# MED22 – Mediator of RNA polymerase II transcription subunit 22 in Gallus gallus [Q800L3]

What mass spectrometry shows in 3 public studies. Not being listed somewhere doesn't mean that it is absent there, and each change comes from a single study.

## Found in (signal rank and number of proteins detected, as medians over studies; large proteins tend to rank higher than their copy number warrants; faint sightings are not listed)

- midbrain; #3200 of 5800 (1 study)
- DT40 cells; #3500 of 6100 (1 study)

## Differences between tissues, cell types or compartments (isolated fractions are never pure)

- Gallus gallus embryo cells; migrasomes (collagen) vs cell body: 1.5× lower (n=3)
- Gallus gallus embryo cells; migrasomes (trypsin) vs cell body: 1.6× lower (n=2)